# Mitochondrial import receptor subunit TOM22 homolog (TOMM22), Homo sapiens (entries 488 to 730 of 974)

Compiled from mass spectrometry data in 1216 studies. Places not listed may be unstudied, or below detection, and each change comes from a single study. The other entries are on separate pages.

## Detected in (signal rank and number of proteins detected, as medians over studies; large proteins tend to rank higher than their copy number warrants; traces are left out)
- skeletal muscle fibers  #1400 of 2300 (2 studies)
- ME-1 cells  #2200 of 5800 (1 study)
- trophoblast stem cells  #2100 of 5200 (2 studies, 1800 to 2400)
- esophagus  #2000 of 4600 (4 studies, 660 to 4000)
- RPE1 cells  #1800 of 3800 (4 studies, 1300 to 3300)
- MO3.13 cells  #1700 of 3200 (1 study)
- intestine  #1500 of 2600 (1 study)
- PC-3 and PC-3M cells  #1500 of 2600 (1 study)
- Huh7 cells (Homo sapiens with Severe acute respiratory syndrome coronavirus 2)  #2300 of 5900 (2 studies, 2000 to 2600)
- pheochromocytoma cells  #1800 of 3600 (1 study)
- microglia  #2600 of 7200 (1 study)
- lymph node  #1400 of 2000 (1 study)
- 786-O cells  #1400 of 2200 (1 study)
- internal thoracic artery endothelial cells  #1700 of 3000 (1 study)
- colon organoids  #1700 of 3300 (3 studies, 1200 to 1800)
- HGEK-16 gingival keratinocytes  #1700 of 3100 (1 study)
- iPSC-derived midbrain dopaminergic neurons  #2500 of 6800 (2 studies, 1100 to 3800)
- cortical neurons  #1400 of 2200 (1 study)
- NCI-H292 cells  #1400 of 2000 (1 study)
- 293T cells (Homo sapiens with Severe acute respiratory syndrome coronavirus 2)  #2600 of 7600 (1 study)
- SK-MEL-28 cells  #2500 of 7000 (2 studies, 1400 to 3700)
- U1 cells (Homo sapiens with Human immunodeficiency virus 1)  #2400 of 6400 (1 study)
- olfactory neuroepithelial cells  #1700 of 2900 (1 study)
- hepatocytes  #1800 of 3500 (7 studies, 1300 to 2300)
- liver  #2100 of 4900 (15 studies, middle half 1600 to 3000)
- HaCaT cells (Homo sapiens with Human alphaherpesvirus 1)  #2500 of 6600 (1 study)
- bronchial epithelial cells  #2100 of 4600 (2 studies, 590 to 3600)
- substantia nigra  #2100 of 4800 (3 studies, 780 to 2900)
- circulating osteoprogenitor cells  #1700 of 2900 (1 study)
- stem cell-derived cardiomyocyte aggregates  #1900 of 4000 (1 study)
- MM6 cells  #2400 of 5900 (1 study)
- LPS141 cells  #2500 of 6600 (1 study)
- olfactory bulb  #1600 of 2700 (1 study)
- HGEK-16 gingival keratinocytes (Homo sapiens with Aggregatibacter actinomycetemcomitans)  #1800 of 3300 (1 study)
- colon  #2100 of 4600 (4 studies, 1700 to 2700)
- monocyte-derived dendritic cells  #1500 of 2100 (1 study)
- activated CD4+ T cells  #1900 of 3400 (1 study)
- skin  #2100 of 4500 (4 studies, 1300 to 3100)
- pericytes (Homo sapiens with Severe acute respiratory syndrome coronavirus 2)  #2600 of 6500 (1 study)
- placental villi (Homo sapiens with Zika virus)  #1800 of 3200 (1 study)
- intracellular in epithelial cells (Pseudomonas aeruginosa with Homo sapiens)  #2100 of 4200 (1 study)
- HFE145 cells  #1600 of 2400 (1 study)
- macrophages  #1900 of 3600 (2 studies, 1700 to 2100)
- astrocytes  #2200 of 4800 (2 studies, 1300 to 3200)
- stratum corneum  #1900 of 3500 (1 study)
- SNU-423 cells  #2600 of 6600 (1 study)
- diffuse intrinsic pontine glioma cells  #1600 of 2600 (1 study)
- breast cell lines  #1600 of 2300 (1 study)
- SKM-1 cells  #2500 of 6000 (1 study)
- fibroblasts (Homo sapiens with human cytomegalovirus)  #2600 of 6600 (1 study)
- HEL92.1.7 cells  #2500 of 5800 (1 study)
- cortical organoids  #2300 of 4800 (3 studies, 1800 to 3600)
- iPSC-derived neural cells  #3000 of 8300 (1 study)
- JSQ-3 cells  #1900 of 3300 (1 study)
- HGEK-16 gingival keratinocytes (Homo sapiens with Aggregatibacter aphrophilus)  #1900 of 3300 (1 study)
- carotid atherosclerotic plaque  #2200 of 4400 (1 study)
- HGEK-16 gingival keratinocytes (Homo sapiens with Aggregatibacter aphrophilus with Aggregatibacter actinomycetemcomitans)  #1900 of 3300 (1 study)
- soleus muscle  #2300 of 4700 (2 studies, 1900 to 2600)
- coronary artery smooth muscle cells  #2000 of 3600 (2 studies, 1900 to 2100)
- SD-1 cells  #2500 of 5700 (1 study)
- UPMM3 cells  #1900 of 3200 (1 study)
- urinary bladder  #2200 of 4600 (1 study)
- heart  #1700 of 2800 (3 studies, 1200 to 1800)
- NALM-6 cells  #3000 of 8100 (1 study)
- conventional CD4+ T cells  #1800 of 3000 (1 study)
- adipose tissue mast cells  #1800 of 3000 (1 study)
- fibroblasts (Homo sapiens with Murine respirovirus)  #2900 of 7300 (1 study)
- KM12SM cells  #2700 of 6700 (1 study)
- COR-L24 cells  #3100 of 8500 (1 study)
- breast  #2600 of 5900 (3 studies, 1400 to 3900)
- skin tumor  #2700 of 6500 (1 study)
- frontal cortex  #2000 of 3700 (1 study)
- OCI-Ly1 cells  #3000 of 7900 (1 study)
- monocytes (Homo sapiens with Zika virus)  #1800 of 2800 (1 study)
- HK-2 cells (Homo sapiens with Severe acute respiratory syndrome coronavirus 2)  #2200 of 4300 (1 study)
- HCCLM3 cells  #2600 of 5800 (1 study)
- endothelial cells  #2200 of 4300 (1 study)
- SK-N-SH cells (Homo sapiens with Severe acute respiratory syndrome coronavirus 2)  #2300 of 4600 (1 study)
- regulatory T cells  #1900 of 3100 (1 study)
- thymus  #1900 of 3100 (1 study)
- monocytes  #1800 of 3000 (3 studies, 1100 to 1900)
- RD cells (Homo sapiens with Enterovirus A71)  #1700 of 2600 (1 study)
- dermal lymphatic endothelial cells  #2300 of 4600 (1 study)
- iris  #1800 of 2800 (1 study)
- SW1710 cells  #1700 of 2500 (1 study)
- prostate  #2300 of 4700 (2 studies, 1700 to 3000)
- KGN cells  #2200 of 4100 (3 studies, 1400 to 2600)
- NBL-S cells  #2200 of 3900 (1 study)
- prostate tumor orthograft (Homo sapiens with Mus musculus)  #1900 of 3000 (1 study)
- induced regulatory T cells  #2000 of 3500 (1 study)
- placental villi  #2000 of 3200 (1 study)
- A549 cells (Homo sapiens with Simian adenovirus Y25 with Severe acute respiratory syndrome coronavirus 2)  #2800 of 6400 (1 study)
- SCaBER cells  #2500 of 5400 (1 study)
- choroid plexus organoids  #2800 of 6300 (1 study)
- BxPC-3 cells  #2000 of 3300 (3 studies, 1200 to 2000)
- sensorimotor cortex  #2000 of 3200 (1 study)
- Ewing sarcoma xenograft tumors (Homo sapiens with Mus musculus)  #2600 of 5600 (1 study)
- CD8+ T cell clones  #1900 of 2800 (1 study)
- HMEC-1 cells  #2000 of 3300 (1 study)
- alveolar type 2 epithelial cells  #1800 of 2600 (1 study)
- neuroepithelial stem cells  #2000 of 3200 (1 study)
- CA1 region of hippocampus  #2600 of 5300 (1 study)
- SeAx cells  #2100 of 3500 (1 study)
- pericytes (Homo sapiens with Human immunodeficiency virus 1 with Severe acute respiratory syndrome coronavirus 2)  #2800 of 6500 (1 study)
- JeKo-1 cells  #2600 of 5500 (1 study)
- Burkitt lymphoma tumor  #2500 of 4900 (1 study)
- middle temporal gyrus  #2000 of 3200 (1 study)
- renal proximal tubular epithelial cells (Homo sapiens with BK polyomavirus)  #2800 of 6400 (1 study)
- colon submucosa/wall  #1900 of 3000 (1 study)
- HLE-B3 cells  #2400 of 4600 (1 study)
- mitral valve  #1900 of 3000 (1 study)
- renal proximal tubular epithelial cells  #2900 of 6400 (1 study)
- differentiated neurons  #2000 of 3200 (1 study)
- Patu-T cells  #1900 of 2800 (1 study)
- perirhinal cortex  #2500 of 4900 (1 study)
- NLF cells  #2200 of 3600 (1 study)
- epithelial cells  #2000 of 2900 (1 study)
- OMM2.5 cells  #2100 of 3400 (1 study)
- cerebral cortex  #2800 of 5500 (2 studies, 2400 to 3100)
- CD34+ hematopoietic stem/progenitor cells  #3100 of 7000 (1 study)
- low-grade serous ovarian carcinoma cell lines  #2800 of 5500 (1 study)
- HFFF-TERT fibroblasts (Homo sapiens with Vaccinia virus)  #3100 of 6900 (2 studies, 2800 to 3400)
- parietal cortex  #2300 of 3700 (1 study)
- monocyte-derived mature dendritic cells  #2300 of 3800 (1 study)
- SEM cells  #3400 of 8100 (1 study)
- left atrium  #2700 of 5300 (1 study)
- blood platelets  #2300 of 3700 (2 studies, 1800 to 2800)
- hippocampus  #2700 of 5000 (2 studies, 2400 to 2900)
- blood neutrophils  #2300 of 3600 (2 studies, 1900 to 2700)
- anterior lens capsule  #2800 of 5500 (1 study)
- UPMM2 cells  #2100 of 3000 (1 study)
- SK-MEL-2 cells  #3100 of 6600 (1 study)
- OMM2.3 cells  #2200 of 3300 (1 study)
- pancreatic islets  #2900 of 5800 (2 studies, 2700 to 3000)
- HFFF-TERT fibroblasts  #3100 of 6900 (2 studies, 2800 to 3500)
- liver metastasis  #3200 of 7000 (1 study)
- glioblastoma tumor  #2100 of 3100 (1 study)
- mesenchymal stem cells  #2600 of 4800 (4 studies, 640 to 3900)
- A549 cells (Homo sapiens with Influenza A virus)  #3200 of 7100 (4 studies, 1400 to 3700)
- H9 embryonic stem cells  #2600 of 4600 (1 study)
- MAST109 cells  #3600 of 8700 (1 study)
- iPSC-derived endothelial cells  #3100 of 6700 (1 study)
- SNU-C5 cells (Homo sapiens with Escherichia coli)  #3700 of 9100 (1 study)
- NCI-H1568 cells  #3200 of 7200 (1 study)
- peripheral blood mononuclear cells  #3000 of 6100 (4 studies, 2700 to 3700)
- BeWo b30 cells  #2500 of 4000 (1 study)
- H226 cells  #2200 of 3100 (1 study)
- brainstem  #2500 of 4000 (1 study)
- cancer cell lines  #3300 of 6900 (2 studies, 2800 to 3700)
- T-ALL cells  #3400 of 7500 (1 study)
- SNU-C5 cells  #3500 of 8000 (1 study)
- right atrium  #2900 of 5200 (2 studies, 2600 to 3200)
- KCNR cells  #3700 of 8700 (1 study)
- metastatic pancreatic ductal adenocarcinoma tumor  #3300 of 7000 (1 study)
- LX-2 cells  #3400 of 7300 (2 studies, 1800 to 5100)
- Mast97 cells  #3800 of 8700 (1 study)
- EOL-1 cells  #3100 of 5900 (1 study)
- BT-549 cells  #3000 of 5400 (2 studies, 1600 to 4400)
- astrocytes (Homo sapiens with Severe acute respiratory syndrome coronavirus 2)  #3000 of 5600 (1 study)
- cervical squamous cell carcinoma cells  #3300 of 6300 (1 study)
- articular chondrocytes  #3500 of 7200 (1 study)
- pericytes  #3300 of 6500 (1 study)
- MEL202 R625G-DEG cells  #3700 of 7900 (1 study)
- foreskin fibroblasts  #3000 of 5100 (2 studies, 1500 to 4400)
- hESC-derived organoids  #3500 of 7200 (1 study)
- CD4+CCR6+ T cells  #2900 of 5000 (1 study)
- ARPE-19 cells  #3800 of 8300 (1 study)
- memory T cells  #3100 of 5500 (1 study)
- astrocytes (Homo sapiens with Human immunodeficiency virus 1 with Severe acute respiratory syndrome coronavirus 2)  #3200 of 5600 (1 study)
- KMS-34 cells  #2900 of 4700 (1 study)
- mature monocyte-derived dendritic cells (Homo sapiens with human herpesvirus 2)  #2600 of 3800 (1 study)
- kidney tubules  #3000 of 5000 (1 study)
- C-28/I2 cells  #2700 of 3800 (1 study)
- HFF cells infected with parasites (Toxoplasma gondii with Homo sapiens)  #2700 of 4000 (1 study)
- LGG275 astrocytoma cells  #3200 of 5300 (1 study)
- liver spheroids  #3300 of 5900 (1 study)
- KBM-7 cells  #3800 of 7500 (1 study)
- testis  #3300 of 5700 (1 study)
- luminal progenitor cells  #3400 of 5800 (1 study)
- melanoma  #3500 of 6100 (2 studies, 2000 to 4900)
- MRC-5 cells (Homo sapiens with Simian adenovirus Y25 with Severe acute respiratory syndrome coronavirus 2)  #3500 of 5900 (1 study)
- HFFF-TERT fibroblasts (Homo sapiens with Human betaherpesvirus 5)  #3800 of 7000 (2 studies, 3800 to 3900)
- HFFF2 cells (Homo sapiens with Human betaherpesvirus 5)  #3800 of 6800 (1 study)
- MRC-5 cells  #3500 of 5900 (1 study)
- cancer-associated fibroblasts  #3700 of 6400 (1 study)
- bronchial epithelial cells (Homo sapiens with Severe acute respiratory syndrome-related coronavirus)  #3500 of 5400 (1 study)
- ovarian clear cell carcinoma cells  #3700 of 6100 (1 study)
- brain organoids (Homo sapiens with Oropouche virus)  #3400 of 5200 (1 study)
- pancreas  #3800 of 6300 (2 studies, 3700 to 4000)
- iPSC-derived astrocytes (Homo sapiens with JC polyomavirus)  #4200 of 7600 (1 study)
- THP-1 macrophages (Homo sapiens with Vaccinia virus)  #4200 of 7200 (1 study)
- embryoid bodies  #4200 of 7200 (1 study)
- 1BR3-hTERT cells  #4300 of 7400 (1 study)
- LM2 cells  #4300 of 7400 (1 study)
- exocrine pancreas parenchyma  #3800 of 5900 (1 study)
- MD55A3 cells  #4400 of 7700 (1 study)
- bronchial epithelial cells (Homo sapiens with Severe acute respiratory syndrome coronavirus 2)  #3700 of 5400 (1 study)
- valve interstitial cells  #4400 of 7600 (1 study)
- K029A cells  #4100 of 6300 (1 study)
- iPSC-derived neuronal cells  #4500 of 7600 (1 study)
- Huh7 cells (Homo sapiens with SARS coronavirus)  #4200 of 6500 (1 study)
- HFFF2 cells  #4500 of 6700 (1 study)
- RC-K8 cells  #4900 of 7800 (1 study)
- GSC456 glioblastoma stem cells  #4700 of 7000 (1 study)
- retinal pigment epithelium  #4800 of 7100 (1 study)
- urothelial cells (Homo sapiens with BK polyomavirus)  #5000 of 7500 (1 study)
- trophectoderm-like cells  #5400 of 8600 (1 study)
- urothelial cells  #5100 of 7500 (1 study)
- kidney tubular epithelial cells  #6000 of 9200 (1 study)

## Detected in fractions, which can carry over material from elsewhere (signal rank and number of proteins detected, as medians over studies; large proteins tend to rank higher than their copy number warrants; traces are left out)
- HEK293T cells, mitochondria  #21 of 2800 (3 studies, 20 to 34)
- HAP1 cells, mitochondria  #55 of 2700 (1 study)
- induced pluripotent stem cells, mitochondria-enriched membranes  #70 of 3300 (1 study)
- SK-N-AS cells, plasma membrane  #83 of 4400 (1 study)
- IMR-5 cells, plasma membrane  #92 of 4500 (1 study)
- Kelly cells, plasma membrane  #86 of 3400 (1 study)
- SK-N-BE(2)-C cells, plasma membrane  #110 of 4900 (1 study)
- U2OS cells, mitochondria-enriched membranes  #120 of 3900 (1 study)
- MCF-12F cells, mitochondria  #90 of 2100 (1 study)
- neuroblastoma xenograft, plasma membrane  #130 of 4300 (1 study)
- SH-SY5Y cells, mitochondria  #120 of 3000 (1 study)
- K562 cells, mitochondria insoluble fraction  #130 of 2700 (1 study)
- T47D cells, mitochondria  #110 of 2100 (1 study)
- NGP cells, plasma membrane  #190 of 5500 (1 study)
- HCT116 cells, mitochondria  #110 of 1900 (2 studies, 43 to 180)
- U2OS cells, mitochondrial membranes  #160 of 3600 (1 study)
- fibroblasts, mitochondria-enriched membranes  #180 of 3100 (1 study)
- HEK293 cells, mitochondria  #210 of 2800 (6 studies, 120 to 290)
- MDA-MB-231 cells, mitochondria  #180 of 2100 (1 study)
- U2OS cells, nucleus  #170 of 1600 (1 study)
- BEAS-2B cells, cytoplasm  #260 of 3800 (1 study)
- P493-6 cells, membranes  #220 of 2700 (1 study)
- HEK293 cells, exported nanoparticle-condensate complexes  #220 of 2500 (1 study)
- U2OS cells, mitochondria  #200 of 2100 (1 study)
- NLF cells, plasma membrane  #300 of 4300 (1 study)
- SH-SY5Y cells, plasma membrane  #320 of 4600 (1 study)
- pancreatic cancer cell lines, nucleus  #250 of 2800 (1 study)
- SH-SY5Y cells, extracellular neuromelanin-like granules  #220 of 1900 (1 study)
- NB-EBC1 cells, plasma membrane  #360 of 5000 (1 study)
- SHEP21N cells, membranes  #290 of 3200 (1 study)
- lung adenocarcinoma cell lines, membranes  #240 of 2200 (1 study)
- Caco-2 cells, membranes  #290 of 2600 (1 study)
- A549 cells, nucleus  #220 of 1500 (1 study)
- NBL-S cells, plasma membrane  #400 of 4800 (1 study)